DDR1 Tyrosine-protein kinase receptor in Sus scrofa [A0A8D1CZZ8]

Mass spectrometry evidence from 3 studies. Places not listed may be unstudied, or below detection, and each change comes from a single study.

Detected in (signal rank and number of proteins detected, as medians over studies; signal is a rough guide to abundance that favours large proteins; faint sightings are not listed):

anterior pituitary cells | rank 2100 of 6400 (1 study)
pancreatic ductal organoids | rank 3600 of 8300 (1 study)
pancreas | rank 3400 of 6900 (1 study)